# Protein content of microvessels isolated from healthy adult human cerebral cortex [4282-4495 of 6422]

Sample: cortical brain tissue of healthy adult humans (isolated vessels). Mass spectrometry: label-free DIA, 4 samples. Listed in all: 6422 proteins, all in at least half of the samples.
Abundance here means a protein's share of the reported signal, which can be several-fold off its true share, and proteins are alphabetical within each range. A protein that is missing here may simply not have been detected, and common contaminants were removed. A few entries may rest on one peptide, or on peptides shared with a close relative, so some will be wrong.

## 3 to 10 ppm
* ABCF1 – ATP-binding cassette sub-family F member 1
* ACTR3B – Actin-related protein 3B
* ADGRL3 – Adhesion G protein-coupled receptor L3
* AGAP3 – Arf-GAP with GTPase, ANK repeat and PH domain-containing protein 3
* AKAP7 – A-kinase anchor protein 7 isoform gamma
* AKT1S1 – Proline-rich AKT1 substrate 1
* ANAPC4 – Anaphase-promoting complex subunit 4
* ANKRD13A – Ankyrin repeat domain-containing protein 13A
* ANO1 – Anoctamin-1
* APH1A – Gamma-secretase subunit APH-1A
* ARB2A – Cotranscriptional regulator ARB2A
* ARHGEF17 – Rho guanine nucleotide exchange factor 17
* ARL2 – ADP-ribosylation factor-like protein 2
* ARRB2 – Beta-arrestin-2
* ARRDC1 – Arrestin domain-containing protein 1
* ASRGL1 – Isoaspartyl peptidase/L-asparaginase
* ATG3 – Ubiquitin-like-conjugating enzyme ATG3
* ATG5 – Autophagy protein 5
* ATRN – Attractin
* BBS7 – BBSome complex member BBS7
* BCAS2 – Pre-mRNA-splicing factor SPF27
* BMI1 – Polycomb complex protein BMI-1
* BORCS5 – BLOC-1-related complex subunit 5
* BORCS6 – BLOC-1-related complex subunit 6
* C17orf75 – Protein Njmu-R1
* C1R – Complement C1r subcomponent
* C2orf49 – Ashwin
* C9 – Complement component C9
* CADPS2 – Calcium-dependent secretion activator 2
* CARM1 – Histone-arginine methyltransferase CARM1
* CERT1 – Ceramide transfer protein
* CFDP1 – Craniofacial development protein 1
* CLN6 – Ceroid-lipofuscinosis neuronal protein 6
* CLVS1 – Clavesin-1
* CNK3/IPCEF1 – CNK3/IPCEF1 fusion protein
* COL4A3 – Collagen alpha-3(IV) chain
* COMMD3 – COMM domain-containing protein 3
* COX15 – Heme A synthase COX15
* CPVL – Probable serine carboxypeptidase CPVL
* CRACR2B – EF-hand calcium-binding domain-containing protein 4A
* CRBN – Protein cereblon
* CTDSPL2 – CTD small phosphatase-like protein 2
* CUSTOS – Protein CUSTOS
* CYP51A1 – Lanosterol 14-alpha demethylase
* D2HGDH – D-2-hydroxyglutarate dehydrogenase, mitochondrial
* DDR1 – Epithelial discoidin domain-containing receptor 1
* DIRAS2 – GTP-binding protein Di-Ras2
* DNAJC17 – DnaJ homolog subfamily C member 17
* DNAJC30 – DnaJ homolog subfamily C member 30, mitochondrial
* DOCK7 – Dedicator of cytokinesis protein 7
* DPF2 – Zinc finger protein ubi-d4
* DPP9 – Dipeptidyl peptidase 9
* EDNRB – Endothelin receptor type B
* EEPD1 – Endonuclease/exonuclease/phosphatase family domain-containing protein 1
* EFNB1 – Ephrin-B1
* EPHX2 – Bifunctional epoxide hydrolase 2
* EXTL2 – Exostosin-like 2
* FHIP2A – FHF complex subunit HOOK interacting protein 2A
* FHIP2B – FHF complex subunit HOOK-interacting protein 2B
* FHIT – Bis(5'-adenosyl)-triphosphatase
* FKBP11 – Peptidyl-prolyl cis-trans isomerase FKBP11
* FKBP15 – FK506-binding protein 15
* GALNS – N-acetylgalactosamine-6-sulfatase
* GEMIN5 – Gem-associated protein 5
* GET4 – Golgi to ER traffic protein 4 homolog
* GFOD1 – Glucose-fructose oxidoreductase domain-containing protein 1
* GIMAP8 – GTPase IMAP family member 8
* GLA – Alpha-galactosidase A
* GNPDA2 – Glucosamine-6-phosphate deaminase 2
* GPCPD1 – Glycerophosphocholine phosphodiesterase GPCPD1
* GPD1 – Glycerol-3-phosphate dehydrogenase [NAD(+)], cytoplasmic
* GPR37 – Prosaposin receptor GPR37
* GRIN1 – Glutamate receptor ionotropic, NMDA 1
* GUCY1A2 – Guanylate cyclase soluble subunit alpha-2
* GUK1 – Guanylate kinase
* HK2 – Hexokinase-2
* HMGB3 – High mobility group protein B3
* HRG – Histidine-rich glycoprotein
* ICOSLG – ICOS ligand
* IFIT5 – Interferon-induced protein with tetratricopeptide repeats 5
* ING4 – Inhibitor of growth protein 4
* INPP1 – Inositol polyphosphate 1-phosphatase
* INTS2 – Integrator complex subunit 2
* ISLR – Immunoglobulin superfamily containing leucine-rich repeat protein
* ITGB8 – Integrin beta-8
* ITPKA – Inositol-trisphosphate 3-kinase A
* IWS1 – Protein IWS1 homolog
* JAK1 – Tyrosine-protein kinase JAK1
* KCMF1 – E3 ubiquitin-protein ligase KCMF1
* KCNJ8 – ATP-sensitive inward rectifier potassium channel 8
* KIAA0319L – Dyslexia-associated protein KIAA0319-like protein
* KIF21A – Kinesin-like protein KIF21A
* LAMA3 – Laminin subunit alpha-3
* LDLR – Low-density lipoprotein receptor
* LETMD1 – LETM1 domain-containing protein 1
* LRATD2 – Protein LRATD2
* LRCH4 – Leucine-rich repeat and calponin homology domain-containing protein 4
* LRRC40 – Leucine-rich repeat-containing protein 40
* LRRFIP1 – Leucine-rich repeat flightless-interacting protein 1
* LRRTM1 – Leucine-rich repeat transmembrane neuronal protein 1
* LRWD1 – Leucine-rich repeat and WD repeat-containing protein 1
* LYPLA2 – Acyl-protein thioesterase 2
* MAN2B1 – Lysosomal alpha-mannosidase
* MERTK – Tyrosine-protein kinase Mer
* MFSD2A – Sodium-dependent lysophosphatidylcholine symporter 1
* MINDY3 – Ubiquitin carboxyl-terminal hydrolase MINDY-3
* MPP7 – MAGUK p55 subfamily member 7
* MRI1 – Methylthioribose-1-phosphate isomerase
* MRPL17 – Large ribosomal subunit protein bL17m
* MRPL2 – Large ribosomal subunit protein uL2m
* MRPL40 – Large ribosomal subunit protein mL40
* MRPL46 – Large ribosomal subunit protein mL46
* MTIF3 – Translation initiation factor IF-3, mitochondrial
* MXRA8 – Matrix remodeling-associated protein 8
* MYCBP2 – E3 ubiquitin-protein ligase MYCBP2
* NAALAD2 – N-acetylated-alpha-linked acidic dipeptidase 2
* NAE1 – NEDD8-activating enzyme E1 regulatory subunit
* NCK1 – SH2/SH3 adapter protein NCK1
* NECTIN1 – Nectin-1
* NIFK – MKI67 FHA domain-interacting nucleolar phosphoprotein
* NLN – Neurolysin, mitochondrial
* NOL11 – Nucleolar protein 11
* NOL9 – Polynucleotide 5'-hydroxyl-kinase NOL9
* NPR2 – Atrial natriuretic peptide receptor 2
* NSUN2 – RNA cytosine C(5)-methyltransferase NSUN2
* NUP42 – Nucleoporin NUP42
* NUTF2 – Nuclear transport factor 2
* OAS2 – 2'-5'-oligoadenylate synthase 2
* OGFR – Opioid growth factor receptor
* PAAF1 – Proteasomal ATPase-associated factor 1
* PAK4 – Serine/threonine-protein kinase PAK 4
* PANK2 – Pantothenate kinase 2, mitochondrial
* PDCD5 – Programmed cell death protein 5
* PHC2 – Polyhomeotic-like protein 2
* PLCD3 – 1-phosphatidylinositol 4,5-bisphosphate phosphodiesterase delta-3
* PNO1 – RNA-binding protein PNO1
* POLR2C – DNA-directed RNA polymerase II subunit RPB3
* PPFIA2 – Liprin-alpha-2
* PPIL4 – Peptidyl-prolyl cis-trans isomerase-like 4
* PPP1R21 – Protein phosphatase 1 regulatory subunit 21
* PPP1R9A – Neurabin-1
* PREPL – Prolyl endopeptidase-like
* PREX1 – Phosphatidylinositol 3,4,5-trisphosphate-dependent Rac exchanger 1 protein
* PRKAR1B – cAMP-dependent protein kinase type I-beta regulatory subunit
* PRKCD – Protein kinase C delta type
* PRXL2B – Prostamide/prostaglandin F synthase
* PTMS – Parathymosin
* PTPRF – Receptor-type tyrosine-protein phosphatase F
* PTPRJ – Receptor-type tyrosine-protein phosphatase eta
* PTPRS – Receptor-type tyrosine-protein phosphatase S
* PWP1 – Periodic tryptophan protein 1 homolog
* RAC2 – Ras-related C3 botulinum toxin substrate 2
* RANBP3 – Ran-binding protein 3
* RANBP6 – Ran-binding protein 6
* RASAL1 – RasGAP-activating-like protein 1
* RBFOX1 – RNA binding protein fox-1 homolog 1
* RBM5 – RNA-binding protein 5
* RNF40 – E3 ubiquitin-protein ligase BRE1B
* RPP30 – Ribonuclease P protein subunit p30
* RPRD1B – Regulation of nuclear pre-mRNA domain-containing protein 1B
* RPS6KA3 – Ribosomal protein S6 kinase alpha-3
* S100A1 – Protein S100-A1
* SCN3B – Sodium channel regulatory subunit beta-3
* SCRIB – Protein scribble homolog
* SCYL2 – SCY1-like protein 2
* SDF2 – Stromal cell-derived factor 2
* SEMA4B – Semaphorin-4B
* SERPINB8 – Serpin B8
* SLC12A9 – Solute carrier family 12 member 9
* SLC25A19 – Mitochondrial thiamine pyrophosphate carrier
* SLC25A27 – Mitochondrial uncoupling protein 4
* SLC25A33 – Solute carrier family 25 member 33
* SLC25A44 – Solute carrier family 25 member 44
* SLC43A1 – Large neutral amino acids transporter small subunit 3
* SMAP1 – Stromal membrane-associated protein 1
* SNF8 – Vacuolar-sorting protein SNF8
* SNRNP27 – U4/U6.U5 small nuclear ribonucleoprotein 27 kDa protein
* SPATS2L – SPATS2-like protein
* SPECC1L – Cytospin-A
* SPTBN4 – Spectrin beta chain, non-erythrocytic 4
* SQSTM1 – Sequestosome-1
* SRPX2 – Sushi repeat-containing protein SRPX2
* SSH3 – Protein phosphatase Slingshot homolog 3
* STAT6 – Signal transducer and activator of transcription 6
* STEAP3 – Metalloreductase STEAP3
* SUMF1 – Formylglycine-generating enzyme
* SUMO1 – Small ubiquitin-related modifier 1
* SUPT6H – Transcription elongation factor SPT6
* SVIL – Supervillin
* SYNE3 – Nesprin-3
* SYT15 – Synaptotagmin-15
* SYTL4 – Synaptotagmin-like protein 4
* TAOK2 – Serine/threonine-protein kinase TAO2
* TBC1D5 – TBC1 domain family member 5
* TBCE – Tubulin-specific chaperone E
* TBRG4 – FAST kinase domain-containing protein 4
* TEAD1 – Transcriptional enhancer factor TEF-1
* TGFB1 – Transforming growth factor beta-1 proprotein
* THUMPD1 – THUMP domain-containing protein 1
* TMED3 – Transmembrane emp24 domain-containing protein 3
* TMEM143 – Transmembrane protein 143
* TMEM41A – Transmembrane protein 41A
* TRIM21 – E3 ubiquitin-protein ligase TRIM21
* TRIR – Telomerase RNA component interacting RNase
* TRPC4 – Short transient receptor potential channel 4
* TULP3 – Tubby-related protein 3
* UFC1 – Ubiquitin-fold modifier-conjugating enzyme 1
* UPF2 – Regulator of nonsense transcripts 2
* VIPAS39 – Spermatogenesis-defective protein 39 homolog
* XRN1 – 5'-3' exoribonuclease 1
* YOD1 – Ubiquitin thioesterase OTU1
* ZDHHC3 – Palmitoyltransferase ZDHHC3
* ZFYVE27 – Protrudin
* ZRANB2 – Zinc finger Ran-binding domain-containing protein 2